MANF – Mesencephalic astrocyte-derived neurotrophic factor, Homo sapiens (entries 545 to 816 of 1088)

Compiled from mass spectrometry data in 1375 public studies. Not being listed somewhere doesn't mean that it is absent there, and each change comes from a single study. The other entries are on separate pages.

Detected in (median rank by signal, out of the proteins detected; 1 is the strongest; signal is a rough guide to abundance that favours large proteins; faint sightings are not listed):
hepatocytes | #1100 of 3500 (7 studies, 480 to 1600)
VM-Cub-1 cells | #930 of 2400 (1 study)
cultured breast cell line | #1600 of 6900 (1 study)
NUGC-4 cells | #920 of 2300 (1 study)
tonsil | #1100 of 3600 (2 studies, 1100 to 1200)
vertebral bone marrow | #530 of 760 (1 study)
MDA-MB-231-LM2 cells | #1400 of 5600 (1 study)
SCC-25 cells | #1100 of 3300 (1 study)
cortical organoids | #1300 of 4900 (4 studies, 720 to 1900)
HFFF2 cells | #1600 of 6700 (1 study)
LM3 cells | #1400 of 5300 (1 study)
ACHN cells | #1100 of 3400 (1 study)
cardiac organoids | #1400 of 5200 (2 studies, 1100 to 1700)
liver metastasis | #1600 of 7000 (1 study)
DAOY cells | #1500 of 5900 (2 studies, 1300 to 1700)
LNCaP-abl cells | #850 of 1900 (1 study)
liver | #1400 of 4700 (19 studies, middle half 1100 to 1800)
iPSC-derived midbrain progenitor cells | #1600 of 6700 (1 study)
PLB-985 cells | #1500 of 5900 (1 study)
melanoma | #1700 of 7300 (3 studies, 1000 to 1900)
HEK293 Flp-In cells | #1800 of 8400 (1 study)
circulating osteoprogenitor cells | #1100 of 2900 (1 study)
ECRF24 cells | #1100 of 3300 (1 study)
MDA-MB-415 cells | #1300 of 4000 (1 study)
peripheral blood AML blasts | #1500 of 5500 (1 study)
hepatocyte spheroids | #1100 of 3200 (3 studies, 810 to 1500)
MDA-MB-468 cells | #1500 of 5600 (5 studies, 860 to 2300)
AML cells | #1500 of 5800 (4 studies, 640 to 1900)
patient-derived tumoroids | #1600 of 6600 (1 study)
NCI-H23 cells | #1600 of 6100 (2 studies, 810 to 2300)
HPDE cells | #1000 of 2500 (1 study)
anterior lens capsule | #1500 of 5500 (1 study)
blood neutrophils | #1300 of 3900 (8 studies, middle half 1000 to 1300)
choroid plexus organoids | #1600 of 6300 (1 study)
meningioma | #810 of 1600 (2 studies, 750 to 880)
acute myeloid leukemia cells | #1300 of 4300 (1 study)
synovial membrane | #1700 of 7000 (1 study)
endometrium | #1300 of 4000 (1 study)
thoracic aorta | #1700 of 6800 (1 study)
pancreatic stroma | #1500 of 5300 (1 study)
bladder cancer cell lines | #1400 of 4900 (1 study)
786-O cells | #900 of 1900 (2 studies, 890 to 900)
HaCaT cells | #1400 of 4900 (6 studies, 550 to 2000)
proximal colon | #810 of 1600 (1 study)
glioblastoma stem cells | #1100 of 2900 (2 studies, 780 to 1500)
UPMM3 cells | #1200 of 3200 (1 study)
HepaRG cells | #1000 of 2200 (3 studies, 880 to 1400)
SeAx cells | #1300 of 3500 (1 study)
memory T cells | #1600 of 5500 (1 study)
JeKo-1 cells | #1600 of 5500 (1 study)
carotid atherosclerotic plaque | #1200 of 3000 (2 studies, 980 to 1400)
A-498 cells | #1600 of 5300 (2 studies)
SQ20B cells | #1200 of 3200 (1 study)
NCI-H1975 cells | #1900 of 7900 (1 study)
breast | #1800 of 6600 (2 studies, 1500 to 2000)
BT-20 cells | #1700 of 6000 (2 studies, 930 to 2500)
AML blasts | #1700 of 5800 (2 studies, 1200 to 2200)
RCC4 cells | #1700 of 6300 (1 study)
right atrium | #1600 of 5200 (2 studies, 1400 to 1800)
RT-112 cells | #1100 of 2600 (2 studies, 740 to 1500)
HSC-6 cells | #1300 of 3200 (1 study)
right atrial appendage | #1400 of 3900 (1 study)
PL45 cells | #1100 of 2500 (1 study)
HaCaT cells (Homo sapiens with Human alphaherpesvirus 1) | #1700 of 5800 (1 study)
K562 cells | #1700 of 6200 (20 studies, middle half 1500 to 2800)
fibroblastic foci | #1100 of 2700 (1 study)
Caki-1 cells | #1200 of 2800 (2 studies, 990 to 1400)
embryoid bodies | #1900 of 7200 (1 study)
HD-MB03 cells | #1500 of 4300 (2 studies, 1400 to 1600)
anus | #1100 of 2600 (1 study)
urinary bladder | #1500 of 4600 (1 study)
pancreatic ductal adenocarcinoma cells | #850 of 1400 (1 study)
HGEK-16 gingival keratinocytes (Homo sapiens with Aggregatibacter actinomycetemcomitans) | #1300 of 3300 (1 study)
Ewing sarcoma cells | #1900 of 7300 (1 study)
cardiac microtissue | #1300 of 3300 (1 study)
DU145 cells | #1800 of 6200 (2 studies, 1400 to 2200)
thyroid gland | #1500 of 4100 (2 studies, 1100 to 1800)
JSQ-3 cells | #1300 of 3300 (1 study)
HGEK-16 gingival keratinocytes (Homo sapiens with Aggregatibacter aphrophilus) | #1300 of 3300 (1 study)
brown adipocytes | #1300 of 3100 (1 study)
monocytes | #1200 of 2900 (2 studies, 770 to 1700)
NCI-H292 cells | #1000 of 2000 (1 study)
colon organoids | #1300 of 3300 (3 studies, 710 to 1700)
tumor | #1800 of 6200 (1 study)
T47D cells | #1500 of 4300 (8 studies, middle half 810 to 1900)
MO3.13 cells | #1100 of 2000 (3 studies, 220 to 1100)
iPSC-derived cortical neurons | #1700 of 5500 (2 studies, 670 to 2800)
esophageal epithelium | #1200 of 2500 (1 study)
THP-1 macrophages (Homo sapiens with Vaccinia virus) | #2000 of 7200 (1 study)
Huh7 cells (Homo sapiens with Zika virus) | #1000 of 1800 (1 study)
PNT1A cells | #1700 of 5300 (1 study)
testis | #1500 of 3900 (2 studies, 890 to 2100)
blastocyst | #1800 of 5800 (1 study)
ES-2 cells | #1700 of 4800 (1 study)
PeTa cells | #1500 of 3700 (1 study)
UMRC-2 cells | #1200 of 2400 (1 study)
HPB-ALL cells | #1400 of 3200 (1 study)
aortic valve | #1500 of 3800 (1 study)
HMy2.C1R cells | #2100 of 7700 (1 study)
muscle-tendon tissue | #1300 of 3000 (1 study)
colon submucosa/wall | #1300 of 3000 (1 study)
skin | #1400 of 3400 (7 studies, 160 to 1900)
CD8+ T cell clones | #1300 of 2800 (1 study)
honeycomb cyst airway | #1500 of 3500 (1 study)
OE19 cells | #1400 of 3200 (1 study)
colon goblet cells | #2000 of 6800 (1 study)
bone marrow stromal stem cells | #1500 of 3700 (1 study)
BLM cells | #2200 of 7700 (1 study)
bone marrow stromal cells | #1300 of 2800 (2 studies, 660 to 2000)
MIA PaCa-2 cells | #1800 of 5100 (11 studies, middle half 1100 to 2000)
trophoblast stem cells | #1800 of 5200 (2 studies, 1100 to 2500)
adipose tissue mast cells | #1400 of 3000 (1 study)
HGEK-16 gingival keratinocytes | #1400 of 3100 (1 study)
occipital artery | #1600 of 4200 (1 study)
MAST109 cells | #2400 of 8700 (1 study)
LN-18 cells | #1200 of 2300 (1 study)
mural thrombus | #1100 of 1700 (1 study)
SCC61 cells | #1500 of 3300 (1 study)
chronic lymphocytic leukemia cells | #1600 of 3800 (3 studies, 1300 to 2100)
LGG275 astrocytoma cells | #1900 of 5300 (1 study)
appendix | #1200 of 2000 (1 study)
intestinal epithelial cell monolayers | #1900 of 5500 (1 study)
kidney cortex | #1800 of 4600 (2 studies, 1400 to 2200)
iPSC-derived neural stem cells (Homo sapiens with Dengue virus) | #1000 of 1500 (1 study)
Burkitt lymphoma tumor | #1800 of 4900 (1 study)
placenta barrier model | #2200 of 7000 (1 study)
KURAMOCHI cells | #1900 of 5100 (1 study)
CD8+ T cells | #1200 of 2000 (2 studies, 610 to 1700)
OE33 cells | #1800 of 4600 (2 studies, 1600 to 1900)
urothelial tumoroids | #1600 of 3800 (1 study)
HGEK-16 gingival keratinocytes (Homo sapiens with Aggregatibacter aphrophilus with Aggregatibacter actinomycetemcomitans) | #1500 of 3300 (1 study)
skin mast cells | #1400 of 2900 (1 study)
left atrium | #1900 of 5300 (1 study)
subcutaneous adipose tissue | #1800 of 4800 (2 studies, 1800 to 1900)
WaGa cells (Homo sapiens with Merkel cell polyomavirus) | #1700 of 4200 (1 study)
UPMM2 cells | #1500 of 3000 (1 study)
CaOV3 cells | #1900 of 5000 (1 study)
iPSC-derived neural stem cells | #1000 of 1500 (1 study)
LM2 cells | #2300 of 7400 (1 study)
PC-3 and PC-3M cells | #1400 of 2600 (1 study)
neural stem cell spheroids | #1400 of 2600 (1 study)
C1R cells | #1300 of 2200 (1 study)
SK-BR-3 cells | #2100 of 5600 (3 studies, 620 to 3000)
frontal cortex | #2100 of 5500 (2 studies, 1600 to 2500)
frontal lobe | #1500 of 3000 (1 study)
left atrial appendage | #1300 of 2200 (1 study)
sonicate fluid | #1500 of 2700 (1 study)
urothelial tumor cells | #1700 of 3700 (1 study)
Mast97 cells | #2600 of 8700 (1 study)
pelvis bone marrow | #2100 of 5500 (1 study)
imBMEP-A cells | #1700 of 3500 (1 study)
stem cell-derived cardiomyocyte aggregates | #1800 of 4000 (1 study)
melanoma tumor | #1500 of 2700 (1 study)
WM-266-4 cells | #1400 of 2500 (1 study)
high-grade glioma | #1600 of 3500 (2 studies, 1500 to 1800)
MDA-MB-436 cells | #1100 of 1600 (1 study)
breast tumor | #1900 of 4400 (6 studies, 680 to 2600)
A431/CCKBR cells | #1700 of 3500 (1 study)
diffuse intrinsic pontine glioma cells | #1500 of 2600 (1 study)
adipocytes | #1800 of 3700 (2 studies, 1200 to 2300)
prefrontal cortex | #2700 of 8500 (1 study)
infrarenal aorta | #1400 of 2300 (1 study)
SW1710 cells | #1500 of 2500 (1 study)
naive T cells | #2200 of 5400 (1 study)
A549 cells (Homo sapiens with Influenza B virus) | #2100 of 5300 (1 study)
interventricular septum | #2200 of 5400 (1 study)
hippocampal graft (Homo sapiens with Mus musculus) | #2600 of 7600 (1 study)
tumor interstitial fluid | #1400 of 2200 (1 study)
sputum | #1400 of 2200 (2 studies, 1200 to 1600)
BT-474 cells | #2300 of 5800 (4 studies, 2000 to 3100)
kidney | #1600 of 3000 (5 studies, 1200 to 2900)
medulloblastoma | #2600 of 7700 (2 studies, 1100 to 4100)
KCNR cells | #2800 of 8700 (1 study)
iris | #1600 of 2800 (1 study)
dorsolateral prefrontal cortex | #1600 of 2800 (1 study)
H1299 cells | #2600 of 7300 (3 studies, 1100 to 2700)
tear fluid | #1700 of 3200 (2 studies, 1600 to 1800)
UPMD2 cells | #1700 of 3200 (1 study)
pancreatic tumor epithelium | #1700 of 3200 (1 study)
92-1 cells | #1600 of 2900 (1 study)
heart | #1800 of 3500 (4 studies, 670 to 2100)
PSN1 cells | #2900 of 8900 (1 study)
Flp-In T-REx 293 cells | #2800 of 8300 (1 study)
regulatory T cells | #1700 of 3100 (1 study)
skin tumor | #2500 of 6500 (1 study)
thymus | #1700 of 3100 (1 study)
CD3+ T cells | #1700 of 3100 (1 study)
thrombus | #1500 of 2300 (1 study)
pancreatic neuroendocrine neoplasm | #2600 of 7000 (1 study)
transplanted colon organoids | #2200 of 4700 (1 study)
cerebellum | #1800 of 3300 (2 studies, 1100 to 2500)
EGI-1 cells | #2400 of 5800 (1 study)
skull bone marrow | #2100 of 4300 (1 study)
femoral artery | #1900 of 3600 (1 study)
myocardium | #2500 of 6000 (1 study)
adrenal gland | #2600 of 6300 (3 studies, 1700 to 2900)
D283 Med cells | #3200 of 9600 (1 study)
craniopharyngioma | #1900 of 3600 (1 study)
MCF7-TR cells | #1800 of 3100 (1 study)
epithelium overlying fibroblastic foci | #1600 of 2500 (1 study)
skeletal muscle | #1700 of 2800 (2 studies, 1400 to 2100)
K029A cells | #2700 of 6600 (1 study)
HFF cells infected with parasites (Toxoplasma gondii with Homo sapiens) | #2100 of 4000 (1 study)
meninges | #1600 of 2400 (1 study)
heart left ventricle | #2700 of 6800 (2 studies, 2000 to 3400)
hippocampus | #2200 of 4200 (3 studies, 1900 to 2600)
SCaBER cells | #2500 of 5400 (1 study)
paraganglioma | #2000 of 3500 (1 study)
colorectal adenoma | #2400 of 5200 (2 studies, 1400 to 3400)
bile duct | #2300 of 4600 (1 study)
adrenal medulla | #1700 of 2400 (1 study)
rectal cancer | #2200 of 4000 (1 study)
Patu-T cells | #1800 of 2800 (1 study)
monocytes (Homo sapiens with Zika virus) | #1900 of 2800 (1 study)
left ventricle | #2500 of 5000 (5 studies, 1700 to 2600)
GSC456 glioblastoma stem cells | #2900 of 7000 (1 study)
temporal artery | #2300 of 4200 (1 study)
premotor cortex | #2200 of 3700 (1 study)
white matter | #3000 of 6900 (1 study)
metastatic pancreatic ductal adenocarcinoma tumor | #3100 of 7000 (1 study)
mitral valve | #2000 of 3000 (1 study)
conventional CD4+ T cells | #2000 of 3000 (1 study)
dentate gyrus | #2600 of 4900 (1 study)
KBM-7 cells | #3300 of 7500 (1 study)
mammary xenograft tumor (Homo sapiens with Mus musculus) | #3400 of 8100 (1 study)
CA1 region of hippocampus | #2800 of 5300 (1 study)
NCI-H838 cells | #2200 of 3100 (1 study)
cerebral cortex | #2900 of 5600 (3 studies, 2300 to 4000)
TIG-3 cells | #3200 of 6700 (1 study)
olfactory mucosa | #2300 of 3300 (1 study)
A673 cells | #3100 of 5900 (2 studies, 2700 to 3500)
nasal epithelium ALI culture (Homo sapiens with Severe acute respiratory syndrome coronavirus 2) | #2700 of 4300 (1 study)
kidney tubulointerstitium | #3400 of 6800 (1 study)
nasal epithelium ALI culture | #2700 of 4300 (1 study)
soleus muscle | #2500 of 3600 (1 study)
brain | #3200 of 5700 (2 studies, 3000 to 3400)
medulloblastoma tumor | #4200 of 8300 (1 study)
cultured adipocytes | #3600 of 6000 (1 study)
kidney tubules | #3400 of 5000 (1 study)

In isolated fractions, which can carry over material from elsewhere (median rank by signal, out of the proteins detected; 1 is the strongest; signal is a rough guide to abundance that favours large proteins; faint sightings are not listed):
MDA-MB-231 cells, perchloric acid-soluble fraction | #10 of 540 (1 study)
IMR-90 cells, soluble fraction | #230 of 7100 (1 study)
neuroblastoma xenograft, plasma membrane | #180 of 4300 (1 study)
UL3 cells, acid-soluble proteins | #53 of 340 (1 study)
NB-EBC1 cells, plasma membrane | #220 of 5000 (1 study)
aorta, heparin cation exchange peak | #140 of 1900 (1 study)
spinal microtissues, culture medium | #100 of 830 (1 study)
SH-SY5Y cells, plasma membrane | #270 of 4600 (1 study)
HBEC34-KT cells, culture medium | #150 of 1400 (1 study)
stomach, ultrafiltrate below 10 kDa | #170 of 1700 (1 study)
IMR-5 cells, plasma membrane | #310 of 4500 (1 study)
THP-1 macrophages, culture medium | #100 of 430 (1 study)
MDA-MB-231 cells, nucleus | #340 of 4600 (1 study)
leukocyte- and platelet-rich fibrin, culture medium | #150 of 900 (1 study)
NBL-S cells, plasma membrane | #360 of 4800 (1 study)
Caco-2 cells, culture medium | #240 of 2200 (1 study)
THP-1 macrophages, lipid droplets | #210 of 1600 (1 study)
pancreatic ductal adenocarcinoma cells, secretome | #310 of 3100 (1 study)
HEK293T cells, REEP5-positive ER membrane vesicles | #340 of 3700 (1 study)
3D bone model, culture medium | #270 of 2300 (1 study)
NLF cells, plasma membrane | #380 of 4300 (1 study)
pancreatic cancer cell lines, cell surface | #350 of 3600 (1 study)
SW480 cells, culture medium | #440 of 5100 (1 study)
K562 cells, mitochondria soluble fraction | #300 of 2200 (1 study)
SW1573 cells, culture medium | #200 of 970 (1 study)
engineered vascular tissue, soluble extract | #590 of 8100 (1 study)
iPSC-derived cardiac fibroblast matrix, decellularized extracellular matrix | #510 of 5700 (1 study)
HEK293T cells, SEC61b-positive ER membrane vesicles | #290 of 1700 (1 study)
platelets, secretome | #330 of 1900 (1 study)
blood plasma, depleted of abundant proteins | #290 of 1400 (3 studies, 230 to 960)
SH-SY5Y cells, extracellular neuromelanin-like granules | #330 of 1900 (1 study)
KM12L4a cells, culture medium | #410 of 2700 (1 study)
HEK293F cells, cytoplasm | #630 of 5700 (1 study)